**Sus scrofa PRKG1 cGMP-dependent protein kinase**

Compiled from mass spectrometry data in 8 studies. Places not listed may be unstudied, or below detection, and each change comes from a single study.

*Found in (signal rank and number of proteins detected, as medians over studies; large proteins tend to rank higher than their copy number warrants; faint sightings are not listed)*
  artery	rank 430 of 2100 (1 study)
  lung	rank 1100 of 4200 (2 studies, 670 to 1500)
  lung lower lobe	rank 1200 of 3200 (1 study)
  lung	rank 1100 of 2800 (2 studies, 410 to 1800)
  lung upper lobe	rank 1200 of 2900 (1 study)
  longissimus dorsi muscle	rank 2100 of 5100 (1 study)
  right ventricle	rank 3200 of 5000 (1 study)

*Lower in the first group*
  6 months vs 0 months old, small-body Lijiang pigs [longissimus dorsi muscle of small-body Lijiang pigs]: 1.5x (n=3)